Title: Hexokinase-2 (HXK2), Oryza sativa [Q2KNB9]

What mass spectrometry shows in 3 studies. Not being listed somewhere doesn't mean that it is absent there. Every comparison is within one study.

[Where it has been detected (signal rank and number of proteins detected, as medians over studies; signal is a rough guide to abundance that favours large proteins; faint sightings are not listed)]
anther  rank 340 of 1700 (1 study)
seed  rank 2000 of 6000 (1 study)
leaf  rank 2500 of 5400 (2 studies, 1800 to 3300)

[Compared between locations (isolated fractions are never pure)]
seed vs leaf — Oryza sativa — 1.9× higher (n=3)